**Root proteome of popcorn maize inbred line P2 under full nitrogen supply [1-246 of 987]**

Whole roots were sampled at the V6 vegetative stage from popcorn maize (Zea mays everta) inbred line P2. This line is efficient in nitrogen use, and these plants grew with the full (100%) nitrogen supply. Proteins were quantified by label-free mass spectrometry.

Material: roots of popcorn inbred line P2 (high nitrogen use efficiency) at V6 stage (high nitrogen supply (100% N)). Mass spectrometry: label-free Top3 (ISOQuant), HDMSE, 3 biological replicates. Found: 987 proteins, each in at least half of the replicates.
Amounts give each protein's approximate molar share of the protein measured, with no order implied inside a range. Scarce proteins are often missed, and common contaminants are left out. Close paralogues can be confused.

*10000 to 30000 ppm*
  LOC542301, Histone H2B
  PIP1-5, Aquaporin PIP1-5

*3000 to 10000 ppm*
  A0A804MIZ5, KOW domain-containing protein
  A0A804PH76, Dirigent protein
  A0A804PM63, Plasma membrane intrinsic protein 1
  A0A804RMW6, ATP synthase subunit alpha
  ANT1, ADP,ATP carrier protein 1, mitochondrial
  ATPB, ATP synthase subunit beta, mitochondrial
  BX9, DIMBOA UDP-glucosyltransferase BX9
  COMT, Caffeic acid 3-O-methyltransferase
  cox2, Cytochrome c oxidase subunit 2
  EF1A, Elongation factor 1-alpha
  ENO1, Enolase 1
  FRK2, Fructokinase-2
  GAPC3_0, Glyceraldehyde-3-phosphate dehydrogenase
  H4C7, Histone H4
  HSP90-2, HSP protein
  LOC100037748, Elongation factor 1-alpha
  LOC100191561, Actin
  LOC100191681, 60S ribosomal protein L2
  LOC100272648, Tr-type G domain-containing protein
  LOC100273935, Germin-like protein
  LOC100274579, Phosphoglycerate kinase
  LOC100282063, Dirigent protein
  LOC100282150, Adenosylhomocysteinase
  LOC100282430, Ribosomal protein L19
  LOC100283284, Cysteine protease 1
  LOC100283382, Peroxidase
  LOC100284349, Ribosomal protein L15
  LOC100286306, Vacuolar proton pump subunit B
  LOC100382582, H15 domain-containing protein
  LOC100383137, Plasma membrane ATPase
  LOC100383904, Plasma membrane ATPase
  LOC100501585, Monodehydroascorbate reductase homolog1
  LOC101027208, H(+)-exporting diphosphatase
  LOC101027258, 60S ribosomal protein L3
  LOC103643510, GS catalytic domain-containing protein
  LOC103644298, Elongation factor 2
  LOC103650526, Heat shock 70 kDa protein 3
  LOC103652644, Clathrin heavy chain
  LOC103654203, Putative subtilase family protein
  LOC541714, 5-methyltetrahydropteroyltriglutamate--homocysteine S-methyltransferase
  LOC541888, Plasma membrane intrinsic protein 2
  LOC541942, 5-methyltetrahydropteroyltriglutamate--homocysteine S-methyltransferase
  LOC541999, Adenosine kinase
  LOC542048, Plasma membrane ATPase
  LOC542052, Plasma membrane ATPase
  LOC542261, Fructose-bisphosphate aldolase
  LOC542434, Aquaporin PIP1-2
  LOC542464, Peroxidase
  LOC542505, Peroxidase
  LOC542718, Glyceraldehyde-3-phosphate dehydrogenase
  LOC732812, ADP-ribosylation factor
  pht9, H(+)/Pi cotransporter
  PIP1-3, Aquaporin PIP1-3/PIP1-4
  PIP2-2, Aquaporin PIP2-2
  PIP2-3, Aquaporin PIP2-3
  PIP2-4, Aquaporin PIP2-4
  PIP2-5, Aquaporin PIP2-5
  Q08062, Malate dehydrogenase, cytoplasmic
  SBP1, Herbicide safener binding protein
  SH-1, Sucrose synthase 1
  SUS1, Sucrose synthase 2
  TIP2-3, Aquaporin TIP2-3
  TUBA1, Tubulin alpha-1 chain
  UBF9, Ubiquitin-ribosomal protein eS31 fusion protein

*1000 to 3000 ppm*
  A0A804M0B1, Ribosomal_L16 domain-containing protein
  A0A804MTP9, Histone H2B
  A0A804NTK6, Phenylalanine ammonia-lyase
  A0A804PAT4, Malate dehydrogenase
  aos2, Cytochrome P450 CYP74A19
  B4FT85, Isochorismate synthase 1
  BIPE3, Luminal-binding protein 3
  CAD2, Cinnamyl alcohol dehydrogenase
  cl2-1, Legumin-like protein
  CNR10, Cell number regulator 10
  CNR7, Cell number regulator 7
  CPN60I, Chaperonin CPN60-1, mitochondrial
  FRK1, Fructokinase-1
  GAPC1, Glyceraldehyde-3-phosphate dehydrogenase 1, cytosolic
  GLN6, Glutamine synthetase root isozyme 1
  GLU1, 4-hydroxy-7-methoxy-3-oxo-3,4-dihydro-2H-1,4-benzoxazin-2-yl glucoside beta-D-glucosidase 1, chloroplastic
  GRF1, 14-3-3-like protein GF14-6
  GS1-5, Glutamine synthetase root isozyme 5
  GST1, Glutathione S-transferase 1
  K7UCH1, CCT-theta
  LOC100037775, acetyl-CoA carboxylase
  LOC100191222, Triosephosphate isomerase
  LOC100191390, Exoglucanase1
  LOC100191430, Fasciclin-like arabinogalactan protein 17
  LOC100191614, Pyruvate kinase
  LOC100191838, S-adenosylmethionine synthase
  LOC100191846, UTP--glucose-1-phosphate uridylyltransferase
  LOC100191848, Ras-related protein RABD2c
  LOC100192072, FAS1 domain-containing protein
  LOC100192106, Patellin-3-like
  LOC100192117, Pathogenesis-related protein 10
  LOC100192989, Ras-related protein ARA-3
  LOC100193695, Ketol-acid reductoisomerase
  LOC100193733, Peroxidase
  LOC100194034, Peroxidase
  LOC100194344, Ribosomal_L18e/L15P domain-containing protein
  LOC100194360, S-adenosylmethionine synthase
  LOC100216577, Coatomer subunit beta'
  LOC100216599, Aconitate hydratase
  LOC100216609, Succinate--CoA ligase
  LOC100216714, endo-1,3(4)-beta-glucanase
  LOC100216859, Peroxidase
  LOC100216946, Guanine nucleotide-binding protein beta subunit-like protein
  LOC100217123, dolichyl-diphosphooligosaccharide--protein glycotransferase
  LOC100272336, Tubulin beta chain
  LOC100272368, Heat shock protein 90-2
  LOC100272622, Ras-related protein Rab7
  LOC100272772, Monodehydroascorbate reductase 5 mitochondrial
  LOC100272913, Fructose-bisphosphate aldolase
  LOC100273017, Guanosine nucleotide diphosphate dissociation inhibitor
  LOC100273061, Peroxidase
  LOC100273230, Dirigent protein
  LOC100273283, Peroxidase
  LOC100273396, Actin-7
  LOC100273659, Glutathione reductase
  LOC100274039, Early nodulin-like protein 16
  LOC100274379, Ricin B-type lectin domain-containing protein
  LOC100274592, isocitrate dehydrogenase (NADP(+))
  LOC100275372, Hydroxyproline-rich glycoprotein family protein
  LOC100277773, Autophagy-related protein
  LOC100279351, Peroxidase
  LOC100279549, UDP-glucose 6-dehydrogenase
  LOC100280585, Guanine nucleotide-binding protein beta subunit-like protein
  LOC100280688, D-3-phosphoglycerate dehydrogenase
  LOC100280976, Uclacyanin-2
  LOC100281095, Outer mitochondrial membrane protein porin
  LOC100281241, V-type proton ATPase subunit C
  LOC100281457, Long-chain-fatty-acid--CoA ligase
  LOC100281701, RuBisCO large subunit-binding protein subunit alpha
  LOC100281760, Beta-glucosidase 12
  LOC100282167, Mediator of RNA polymerase II transcription subunit 36b
  LOC100282341, Probable bifunctional methylthioribulose-1-phosphate dehydratase/enolase-phosphatase E1
  LOC100283365, HXXXD-type acyl-transferase family protein
  LOC100283536, HXXXD-type acyl-transferase family protein
  LOC100283762, TRASH domain-containing protein
  LOC100283826, Cysteine protease 1
  LOC100284080, transaldolase
  LOC100284092, Actin
  LOC100284247, Putative mitochondrial-processing peptidase subunit alpha-2 chloroplastic/mitochondrial
  LOC100284250, NDR1/HIN1-like 1
  LOC100284287, O-methyltransferase ZRP4
  LOC100284590, Patellin-3-like
  LOC100284707, Elongation factor 1-alpha
  LOC100284721, 3-N-debenzoyl-2-deoxytaxol N-benzoyltransferase
  LOC100284994, Ribosomal protein L37
  LOC100285177, Sodium/calcium exchanger NCL2
  LOC100285257, 60S ribosomal protein L27a-2
  LOC100285357, Extensin-like protein
  LOC100285573, Hexose transporter
  LOC100285578, 60S ribosomal protein L34
  LOC100285887, L-ascorbate peroxidase
  LOC100286153, 5-methyltetrahydropteroyltriglutamate--homocysteine S-methyltransferase
  LOC100286204, Cortical cell-delineating protein
  LOC100286319, Blue copper protein
  LOC100304417, Fasciclin-like arabinogalactan protein 17
  LOC100381658, phosphoglycerate mutase (2,3-diphosphoglycerate-independent)
  LOC100381766, V-type proton ATPase subunit a
  LOC100381923, Leucine aminopeptidase 2 chloroplastic
  LOC100382120, Monodehydroascorbate reductase 1 peroxisomal
  LOC100382493, CCT-theta
  LOC100383563, glycerophosphodiester phosphodiesterase
  LOC100384330, 26S proteasome non-ATPase regulatory subunit 2 homolog
  LOC100857032, Cold shock protein 2
  LOC101027121, 40S ribosomal protein S4
  LOC101027156, 40S ribosomal protein S23
  LOC103626681, V-type proton ATPase catalytic subunit A
  LOC103626849, Copper-transporting ATPase HMA5
  LOC103627107, Aminopeptidase
  LOC103627222, Peptidyl-prolyl cis-trans isomerase
  LOC103627358, glycerophosphodiester phosphodiesterase
  LOC103631868, Peroxidase
  LOC103632137, Nitrile-specifier protein 5
  LOC103633658, Pathogenesis-related protein 1
  LOC103635086, ATP citrate synthase
  LOC103636448, Histone H3
  LOC103639303, Histone H2A
  LOC103639351, V-type proton ATPase subunit a
  LOC103639924, Heat shock cognate 70 kDa protein
  LOC103640647, Clathrin heavy chain
  LOC103642212, Harpin inducing protein
  LOC103643033, Copper transport protein
  LOC103645840, D-3-phosphoglycerate dehydrogenase
  LOC103645927, ABC transporter C family member 2-like
  LOC103647314, Calreticulin
  LOC103647533, Heat shock protein 90-2
  LOC103647994, Apyrase 1
  LOC103648195, NAD(P)-binding Rossmann-fold superfamily protein
  LOC103649588, Sodium/calcium exchanger family protein / calcium-binding EF hand family protein
  LOC103650140, Dihydrolipoyl dehydrogenase
  LOC103653580, Peptidyl-prolyl cis-trans isomerase
  LOC103654328, Calcium-transporting ATPase
  LOC107548102, Peroxidase
  LOC541617, Mitochondrial phosphate carrier protein 3, mitochondrial
  LOC541654, Low-temperature-induced cysteine proteinase-like
  LOC541695, 60S ribosomal protein L23a
  LOC541700, 6-phosphogluconate dehydrogenase, decarboxylating
  LOC541891, Plasma membrane intrinsic protein 2
  LOC541919, pyruvate decarboxylase
  LOC542214, Glutamine synthetase
  LOC542316, phosphopyruvate hydratase
  LOC542341, 40S ribosomal protein S8
  LOC542344, Plastid phosphate/phosphoenolpyruvate translocator2
  LOC542348, Eukaryotic initiation factor4a
  LOC542360, Nucleoredoxin1
  LOC542363, Alcohol dehydrogenase 1
  LOC542529, 40S ribosomal protein S6
  LOC542549, Nana plant2
  LOC542599, TPT domain-containing protein
  LOC542695, MFS domain-containing protein
  lox1, Lipoxygenase
  lox2, Lipoxygenase
  lox4, Lipoxygenase
  MMT1, methionine S-methyltransferase
  nad2, NADH dehydrogenase subunit 2
  Os08g0459700_1, Germin-like protein
  P12863, Triosephosphate isomerase, cytosolic
  P49087, V-type proton ATPase catalytic subunit A
  P93804, Phosphoglucomutase, cytoplasmic 1
  P93805, Phosphoglucomutase, cytoplasmic 2
  PAL1, Phenylalanine/tyrosine ammonia-lyase
  PEP4, Phosphoenolpyruvate carboxylase 2
  PER2, Peroxidase 2
  PER66, Peroxidase 66
  pht2, H(+)/Pi cotransporter
  PIP1-1, Aquaporin PIP1-1
  PIP1-6, Aquaporin PIP1-6
  PMA1_0, Plasma membrane ATPase
  Ppc1C, phosphoenolpyruvate carboxylase
  PRO4, Profilin-4
  Q41741, Eukaryotic initiation factor 4A
  Q7SIC9, Transketolase, chloroplastic
  Q9SE94, Methylenetetrahydrofolate reductase (NADH) 1
  RAB2A, Ras-related protein Rab-2-A
  RPS11, Small ribosomal subunit protein uS17
  TIF5A, Eukaryotic translation initiation factor 5A
  TUBA6, Tubulin alpha-6 chain
  TUBB7, Tubulin beta-7 chain
  vdac2, Outer mitochondrial membrane protein porin
  ZEAMMB73_Zm00001d009638, Ketol-acid reductoisomerase
  ZEAMMB73_Zm00001d023379, Pyruvate kinase

Water channels (PIP and TIP aquaporins) and plasma membrane proton ATPases are prominent, as expected for tissue specialized in water and nutrient uptake. Methionine-cycle enzymes such as adenosylhomocysteinase and methionine synthase rank highly. The benzoxazinoid glucosyltransferase BX9, part of maize's chemical defence, is also abundant.